**AP2A2, AP-2 complex subunit alpha, Macaca fascicularis [A0A2K5UXZ5]**

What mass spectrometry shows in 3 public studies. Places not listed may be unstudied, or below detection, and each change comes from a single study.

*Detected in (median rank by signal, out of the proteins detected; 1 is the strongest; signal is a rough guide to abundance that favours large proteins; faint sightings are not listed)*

cerebral cortex; #200 of 5300 (1 study)
spinal cord; #510 of 5200 (1 study)
liver; #1300 of 4300 (1 study)

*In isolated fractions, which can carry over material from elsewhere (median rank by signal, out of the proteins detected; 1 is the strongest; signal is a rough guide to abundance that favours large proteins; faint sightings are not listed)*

cerebral cortex, synaptosomes; #310 of 7900 (1 study)